## SPB 16:1;O2

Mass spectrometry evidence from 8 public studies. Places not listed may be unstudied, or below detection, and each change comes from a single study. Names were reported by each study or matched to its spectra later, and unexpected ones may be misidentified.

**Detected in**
  head (Drosophila melanogaster) [1 study]
  feces (Homo sapiens) [1 study]
  intestinal lumen (Homo sapiens) [1 study]
  stool (Homo sapiens) [1 study]
  blood plasma (Homo sapiens) [1 study]
  ear skin (Mus musculus) [1 study]
  feces (Mus musculus) [1 study]
  cerebral cortex (Mus musculus) [1 study]
  CD4+ T cells (Mus musculus) [1 study]
  cultured cells (Veillonella parvula) [1 study]
  feces (microbial community with Homo sapiens) [1 study]

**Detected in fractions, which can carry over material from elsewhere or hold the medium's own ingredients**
  cultured cells, culture medium (Veillonella parvula) [1 study]

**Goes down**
  age 6 months vs birth [feces of infants and young children]: 3.2× (n=40)
  age 24 months vs birth [feces of infants and young children]: 4.9× (n=40)